# Homo sapiens HMGCS2, Hydroxymethylglutaryl-CoA synthase, mitochondrial [P54868]

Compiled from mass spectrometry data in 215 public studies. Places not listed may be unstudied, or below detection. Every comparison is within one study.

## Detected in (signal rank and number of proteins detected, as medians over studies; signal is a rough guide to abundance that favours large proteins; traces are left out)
hepatocytes: rank 9 of 3500 (7 studies, 5 to 15)
jejunal enterocytes: rank 15 of 6200 (1 study)
hepatocyte spheroids: rank 11 of 3200 (3 studies, 5 to 16)
liver: rank 16 of 4700 (21 studies, middle half 10 to 22)
colon goblet cells: rank 20 of 6800 (1 study)
primary hepatocytes: rank 18 of 4900 (3 studies, 8 to 18)
liver spheroids: rank 19 of 3700 (2 studies, 16 to 22)
jejunal mucosa: rank 36 of 6400 (1 study)
induced hepatocytes: rank 42 of 5900 (1 study)
transplanted colon organoids: rank 41 of 4700 (1 study)
metastatic pancreatic ductal adenocarcinoma tumor: rank 120 of 7000 (1 study)
colon mucosa: rank 90 of 3700 (4 studies, 70 to 150)
small intestine epithelium: rank 72 of 890 (1 study)
colorectal adenoma: rank 180 of 5200 (2 studies, 160 to 210)
liver metastasis: rank 220 of 7000 (1 study)
duodenum: rank 98 of 1300 (2 studies, 63 to 130)
hepatic progenitor cells: rank 160 of 3400 (1 study)
colon: rank 190 of 4300 (8 studies, middle half 130 to 300)
patient-derived tumoroids: rank 300 of 6600 (1 study)
colorectal cancer organoids: rank 330 of 6200 (3 studies, 130 to 3700)
testis: rank 270 of 3900 (2 studies, 140 to 390)
pancreatic duct-like organoids: rank 310 of 5200 (2 studies, 210 to 410)
rectal cancer: rank 290 of 4000 (1 study)
hepatocyte-like cells: rank 270 of 3300 (1 study)
ascending colon: rank 240 of 2300 (1 study)
mammary xenograft tumor (Homo sapiens with Mus musculus): rank 550 of 8100 (1 study)
HepaRG cells: rank 290 of 2200 (3 studies, 150 to 340)
feces: rank 170 of 610 (1 study)
urinary bladder: rank 550 of 4600 (1 study)
colon organoids: rank 610 of 5400 (2 studies, 120 to 1100)
BT-474 cells: rank 620 of 5600 (3 studies, 68 to 2000)
Caco-2 cells: rank 560 of 4500 (5 studies, 130 to 4700)
choroid plexus organoids: rank 670 of 6300 (1 study)
colorectal tumor: rank 550 of 4000 (5 studies, 390 to 1100)
esophagus: rank 680 of 5800 (3 studies, 470 to 2100)
proximal colon: rank 380 of 1600 (1 study)
pancreatic neuroendocrine neoplasm: rank 800 of 7000 (1 study)
MKN45 cells: rank 480 of 2400 (1 study)
ileum: rank 590 of 3500 (1 study)
kidney tubulointerstitium: rank 880 of 6800 (1 study)
stem cell-derived islets: rank 730 of 4700 (1 study)
LS174T cells: rank 840 of 6000 (1 study)
pancreas: rank 770 of 4500 (5 studies, 730 to 2400)
kidney cortex: rank 790 of 4600 (2 studies, 690 to 890)
MKN cells: rank 550 of 2200 (1 study)
kidney: rank 660 of 3100 (8 studies, middle half 520 to 970)
LS180 cells: rank 1300 of 11000 (1 study)
intestine: rank 620 of 2400 (2 studies, 130 to 1100)
tubulointerstitium: rank 500 of 1300 (1 study)
LNCaP cells: rank 1200 of 6000 (7 studies, 500 to 3400)
SW1463 cells: rank 1400 of 8600 (1 study)
placenta: rank 630 of 1600 (1 study)
right ventricle myocardium: rank 850 of 2600 (1 study)
HT-29 cells: rank 1400 of 6300 (2 studies, 1100 to 1600)
distal colon: rank 680 of 1600 (1 study)
breast: rank 1400 of 5900 (3 studies, 580 to 1500)
bile duct: rank 1200 of 4600 (1 study)
skeletal muscle: rank 970 of 2800 (8 studies, middle half 430 to 1500)
bile: rank 820 of 2000 (2 studies, 640 to 1000)
KM12L4a cells: rank 1400 of 5600 (1 study)
pancreatic ductal adenocarcinoma xenograft (Homo sapiens with Mus musculus): rank 980 of 2800 (1 study)
iPSC-derived cardioids: rank 1300 of 4600 (1 study)
prostate tumor orthograft (Homo sapiens with Mus musculus): rank 1100 of 3000 (1 study)
Huh1 cells: rank 1500 of 5900 (2 studies, 770 to 2200)
exocrine pancreas parenchyma: rank 1000 of 2500 (1 study)
left ventricle myocardium: rank 1100 of 2700 (1 study)
pancreatic β-like cell spheroids: rank 1000 of 2400 (1 study)
cardiac organoids: rank 1300 of 3700 (1 study)
LNCaP AI cells: rank 1800 of 6700 (1 study)
pheochromocytoma cells: rank 1300 of 3600 (1 study)
breast tumor: rank 1600 of 5000 (2 studies, 1500 to 1700)
pancreatic tumor: rank 2100 of 8200 (2 studies, 1000 to 3100)
prostate: rank 1700 of 4700 (2 studies, 1600 to 1700)
heart: rank 1600 of 4200 (1 study)
exocrine pancreas: rank 2000 of 6700 (1 study)
gastric cancer cell lines: rank 2200 of 7500 (1 study)
metastatic tumor: rank 1200 of 2100 (1 study)
heart left ventricle: rank 2100 of 6800 (2 studies, 1200 to 3100)
myocardium: rank 2200 of 6000 (1 study)
KM12SM cells: rank 2400 of 6700 (1 study)
OE19 cells: rank 1700 of 3200 (1 study)
urine: rank 1400 of 2300 (1 study)
pancreatic stroma: rank 1300 of 2000 (1 study)
kidney tubules: rank 2100 of 5000 (1 study)
Caco-2 cells (Homo sapiens with Severe acute respiratory syndrome coronavirus 2): rank 2100 of 5100 (4 studies, 740 to 4600)
SW480 cells: rank 2700 of 7800 (2 studies, 2100 to 3400)
pancreatic islets: rank 2400 of 5800 (2 studies, 1400 to 3400)
skin: rank 2400 of 5300 (2 studies, 2300 to 2400)
Huh7 cells (Homo sapiens with MERS coronavirus): rank 2800 of 6900 (1 study)
KM12C cells: rank 2800 of 6800 (1 study)
SNU-387 cells: rank 2800 of 6300 (2 studies, 1600 to 3900)
hESC-derived organoids: rank 3100 of 7200 (1 study)
Huh7 cells (Homo sapiens with SARS coronavirus): rank 3000 of 6500 (1 study)
VCaP cells: rank 3000 of 6300 (2 studies, 1300 to 4700)
left ventricle: rank 2700 of 5000 (3 studies, 2000 to 3400)
cerebral organoids: rank 2600 of 4700 (2 studies, 1600 to 3600)
Huh7 cells: rank 3600 of 7900 (6 studies, 780 to 6600)
MIA PaCa-2 cells: rank 3800 of 8600 (1 study)
lung: rank 2900 of 4700 (1 study)
nasal mucosa: rank 2700 of 4000 (1 study)
lentoid bodies: rank 4000 of 8700 (1 study)
intestinal epithelial cell monolayers: rank 3200 of 5500 (1 study)
MCF7 and T47D cells: rank 3900 of 7400 (1 study)
sperm: rank 3700 of 6800 (2 studies, 3200 to 4300)
Huh7 cells (Homo sapiens with Severe acute respiratory syndrome coronavirus 2): rank 4700 of 7600 (1 study)
urothelial cells: rank 4700 of 7500 (1 study)
urothelial cells (Homo sapiens with BK polyomavirus): rank 5000 of 7500 (1 study)
LS1034 cells: rank 5100 of 7900 (1 study)
HEK293 cells: rank 6400 of 11000 (1 study)

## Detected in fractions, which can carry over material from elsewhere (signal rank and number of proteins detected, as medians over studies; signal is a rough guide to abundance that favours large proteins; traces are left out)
liver, low-speed pellet: rank 8 of 3600 (1 study)
liver, S9 fraction: rank 21 of 850 (1 study)
liver, RIPA-soluble fraction: rank 38 of 2200 (1 study)
liver, microsomes: rank 69 of 3800 (1 study)
liver, RIPA-insoluble fraction: rank 65 of 1600 (1 study)
retinal pigment epithelium, mitochondria-enriched fraction: rank 180 of 4100 (1 study)
liver, mitochondria: rank 94 of 480 (1 study)
gastric mucus, mucus: rank 130 of 970 (1 study)
MRC-5 cells, extracellular vesicles: rank 130 of 830 (1 study)
primary hepatocytes, culture medium: rank 140 of 870 (1 study)
kidney tubulointerstitium, cellular fraction: rank 250 of 2000 (1 study)
Caco-2 cells, culture medium: rank 270 of 2000 (1 study)
Caco-2 cells, membranes: rank 430 of 2600 (1 study)
glomerulus, cellular fraction: rank 440 of 2300 (1 study)
RT4 cells, amyloid fraction: rank 340 of 1300 (1 study)
hippocampus, RIPA buffer extract: rank 710 of 4200 (1 study)
hippocampus, lysis buffer extract: rank 1100 of 4300 (1 study)

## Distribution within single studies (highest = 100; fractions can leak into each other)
prostate cancer cell lines 100, large intestine cancer cell lines 35, stomach cancer cell lines 11, kidney cancer cell lines 8, down to thyroid cancer cells 5
HCC1419 cells 100, T47D cells 14, BT-20 cells 12, HCC1143 cells 11, down to CAL-51 cells 9
Caco-2 cells membranes 100
HuH-1 cells 100, Huh7 cells 99, Hep3B cells 25, HepG2 cells 24, down to SNU-387 cells 7
LNCaP cells 100, RKO cells 1, HepG2 cells 1, K562 cells 1, down to HEK293 cells 1
HuH-1 cells 100, Huh7 cells 98, Hep3B cells 25, HepG2 cells 24, down to PH5CH-LTm cells 3
proximal colon 100, distal colon 98, terminal ileum 5

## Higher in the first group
22Rv1 prostate cancer cells vs benign RWPE-1 cells, both in MEM [human 22Rv1 prostate cancer cells vs human RWPE-1 benign prostate epithelial cells]: quantified only in 22Rv1 (n=3)
differentiated cells vs stem cells [differentiated epithelial cells of human colon organoids grown in vitro vs stem cells of human colon organoids grown in vitro]: 2.6-fold (n=3)
IKKα knockout vs wild type [human colorectal cancer patient-derived organoid cells]: quantified only in IKKα knockout (n=3)
Barrett's esophagus vs normal esophagus [esophageal biopsies from humans]: 7.3-fold (n=5)
neoplastic parenchyma vs histologically healthy acinar parenchyma [microdissected parenchymal regions of pancreas from pancreatic ductal adenocarcinoma patients]: 12-fold (n=9)
day 12 of hepatogenic differentiation vs day 0 undifferentiated [human induced pluripotent stem cells undergoing hepatogenic differentiation]: 64-fold (n=4)
day 12 of HC3X differentiation vs day 0 undifferentiated [human induced pluripotent stem cells undergoing hepatogenic differentiation]: 43-fold (n=4)
day 20 of HC3X differentiation vs day 0 undifferentiated [human induced pluripotent stem cells undergoing hepatogenic differentiation]: 150-fold (n=4)
induced hepatocytes vs iPSCs, both control [induced hepatocytes differentiated from human iPSCs in culture vs human induced pluripotent stem cells]: 4.3-fold (n=5)
day 11 of differentiation vs day 0 iPSCs [human Ff-I01 iPSCs differentiated into hepatocyte-like cells in 2D culture]: 9.6-fold (n=3)
day 13 of differentiation vs day 0 iPSCs [human Ff-I01 iPSCs differentiated into hepatocyte-like cells in 2D culture]: 30-fold (n=3)
day 17 of differentiation vs day 0 iPSCs [human Ff-I01 iPSCs differentiated into hepatocyte-like cells in 2D culture]: 150-fold (n=2)
day 21 of differentiation vs day 0 iPSCs [human Ff-I01 iPSCs differentiated into hepatocyte-like cells in 2D culture]: 140-fold (n=3)
apical-out suspension culture vs Matrigel culture, both in differentiation medium for 6 days [human jejunal enteroids derived from adult stem cells]: 3.8-fold (n=4)
hepatocellular carcinoma vs intrahepatic cholangiocarcinoma on normal liver [fresh-frozen tumour tissue from patients with liver or bile duct cancers]: 23-fold (n=6)
LNCaP prostate cancer cells vs benign RWPE-1 cells, both in MEM [human LNCaP prostate cancer cells vs human RWPE-1 benign prostate epithelial cells]: quantified only in LNCaP (n=3)
10 nM R1881 vs ethanol vehicle [human LNCaP cells grown in charcoal-stripped serum medium]: 5.9-fold (n=3)
day 59 duct-like organoids vs day 13 pancreatic progenitors [pancreatic cells differentiated in vitro from human embryonic stem cell line HUES8]: 23-fold (n=3)
hypoxia vs normoxia, both at pH 7.4 [human SW1222 colorectal cancer cells]: 3.2-fold (n=3)
hypoxia vs normoxia, both at pH 6.4 [human SW1222 colorectal cancer cells]: 1.7-fold (n=3)
Sertoli cell only syndrome vs hypospermatogenesis [formalin-fixed paraffin-embedded testis biopsies from men with azoospermia]: 1.6-fold (n=9)

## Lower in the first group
Crohn's disease affected area vs control [ascending colon biopsies from pediatric patients]: 9.1-fold (n=32)
ulcerative colitis affected area vs control [ascending colon biopsies from pediatric patients]: 17-fold (n=30)
Crohn's disease affected area vs non-affected area [ascending colon biopsies from pediatric patients]: 3.9-fold (n=32)
ulcerative colitis affected area vs non-affected area [ascending colon biopsies from pediatric patients]: 10-fold (n=9)
colon tumour vs non-tumour mucosa [extracellular vesicles isolated from the interstitium of human colon tissue]: 10-fold (n=10)
primary colorectal cancer tumour vs normal colon tissue [formalin-fixed paraffin-embedded tissue from colorectal cancer patients]: 6.2-fold (n=16)
primary colorectal carcinoma vs normal adjacent mucosa [colon tissue of patients with metastatic colorectal cancer]: 6.2-fold (n=4)
colorectal cancer tumor vs adjacent normal tissue [colon tissue from colorectal cancer patients]: 2.9-fold (n=45)
inflamed Crohn's disease vs non-IBD control [colon mucosa from surgical resections of humans]: 12-fold (n=8)
colorectal cancer vs adenoma [colorectal carcinoma tissue vs colorectal adenoma tissue]: 11-fold (n=30)
middle-dose deoxynivalenol vs DMSO vehicle [differentiated human HepaRG hepatocyte-like cells]: 2-fold (n=4)
high-dose deoxynivalenol vs DMSO vehicle [differentiated human HepaRG hepatocyte-like cells]: 2.9-fold (n=4)
HNF4A DNA-binding domain deletion vs wild type, at day 9 [hepatic progenitor cells (day 9 of differentiation) derived from human embryonic stem cells]: 210-fold (n=4)
HNF4A DNA-binding domain deletion vs wild type, at day 16 [immature hepatocytes (day 16 of differentiation) derived from human embryonic stem cells]: quantified only in Day 16 WT (n=4)
ulcer edge vs paired non-involved tissue [ileal biopsies from patients with Crohn's disease]: 7.8-fold (n=8)
Crohn's disease vs healthy control [intestinal biopsies (ileum or colon) from newly diagnosed, treatment-naive patients and healthy controls]: 11-fold (n=67)
day 60 vs day 5 of maturation, wild type [human iPSC-derived cardiomyocytes]: 2.8-fold (n=3)
day 60 vs day 5 of maturation, cTnC D65A mutant [human iPSC-derived cardiomyocytes]: 2.3-fold (n=3)
1000 nM PTN vs untreated [human iPSC-derived microglia-like cells]: 1.9-fold (n=4)
hepatocellular carcinoma tumor vs adjacent non-tumor tissue [liver tissue from patients with hepatocellular carcinoma]: 2.6-fold (n=124)
lymphocyte-rich hepatocellular carcinoma vs adjacent normal tissue [formalin-fixed paraffin-embedded liver tissue from patients with hepatocellular carcinoma]: 2.3-fold (n=13)
hepatocellular carcinoma tumor vs adjacent non-tumorous liver [immune cell-depleted cell pellets (tumor, hepatocyte and stromal cells) from liver tissue of patients with hepatocellular carcinoma]: 2.9-fold (n=29)
severe alcohol-related hepatitis vs healthy liver [RIPA-soluble protein fraction of human liver tissue]: 7.6-fold (n=11)
alcohol-related cirrhosis vs healthy liver [RIPA-soluble protein fraction of human liver tissue]: 2.2-fold (n=11)
severe alcohol-related hepatitis vs alcohol-related cirrhosis [RIPA-soluble protein fraction of human liver tissue]: 3.4-fold (n=12)
severe alcohol-related hepatitis vs healthy liver [RIPA-insoluble protein fraction of human liver tissue]: 5.4-fold (n=11)
severe alcohol-related hepatitis vs alcohol-related cirrhosis [RIPA-insoluble protein fraction of human liver tissue]: 3.5-fold (n=11)
alcohol use disorder vs control [post-mortem lateral orbitofrontal cortex of adult humans]: 7.5-fold (n=14)
acinar cell carcinoma vs normal [formalin-fixed paraffin-embedded pancreas tissue from people]: 12-fold (n=9)
pancreatoblastoma vs normal [formalin-fixed paraffin-embedded pancreas tissue from people]: quantified only in normal (n=9)
pancreatic ductal adenocarcinoma vs normal [formalin-fixed paraffin-embedded pancreas tissue from people]: 15-fold (n=9)
castration-resistant LNCaP-AI vs hormone-naive LNCaP tumours [orthotopic tumours from human LNCaP prostate cancer cells grown in the prostate of male nude mice]: 3.2-fold (n=3)
castration-resistant VCaP-CR vs hormone-naive VCaP tumours [orthotopic tumours from human VCaP prostate cancer cells grown in the prostate of male nude mice]: 5.9-fold (n=3)
HFrEF without right ventricular dysfunction vs non-failing donor hearts [right ventricular myocardium of human hearts]: 20-fold (n=10)
HFrEF with right ventricular dysfunction vs non-failing donor hearts [right ventricular myocardium of human hearts]: 64-fold (n=10)

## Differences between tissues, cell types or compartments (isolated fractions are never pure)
supermeres vs extracellular vesicle pellet, 2D culture [conditioned medium of human DiFi colorectal cancer cells]: quantified only in EV pellet 2D (n=3)
hepatic stellate cells vs hepatocytes [Homo sapiens]: 680-fold lower (n=3)
liver sinusoidal endothelial cells vs hepatocytes [Homo sapiens]: 6100-fold lower (n=3)
islets vs exocrine tissue, non-pregnant [Homo sapiens]: 2.2-fold lower (n=6)
PC3 vs 22RV1 cells, both vehicle controls in full medium [Homo sapiens]: quantified only in 22RV1 control (n=2)